Myd88, Myeloid differentiation primary response protein MyD88 in Rattus norvegicus

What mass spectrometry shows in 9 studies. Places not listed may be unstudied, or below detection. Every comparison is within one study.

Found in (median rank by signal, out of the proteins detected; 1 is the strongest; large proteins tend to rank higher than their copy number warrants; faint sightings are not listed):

• liver  no. 2300 of 5900 (2 studies, 2200 to 2500)
• NR8383 cells  no. 2900 of 6000 (1 study)
• kidney  no. 4100 of 7600 (2 studies, 3600 to 4700)
• heart  no. 4200 of 6700 (1 study)
• neurointermediate lobe of pituitary  no. 4700 of 7800 (1 study)
• INS-1E cells  no. 6200 of 10000 (1 study)

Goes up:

• 3 days of differentiation vs undifferentiated myoblasts, in membrane-enriched fraction of rat L6 myoblast cell line differentiated into myotubes: 1.4× (n=3)
• 7-day myotubes vs undifferentiated myoblasts, in membrane-enriched fraction of rat L6 myoblast cell line differentiated into myotubes: 1.4× (n=3)

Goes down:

• Torin1 vs untreated, Fam134a knockout, in rat RCS chondrosarcoma cells: 2× (n=4)

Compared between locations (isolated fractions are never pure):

• cytoplasm vs total lysate, in Rattus norvegicus INS-1E cells: 2× higher (n=3)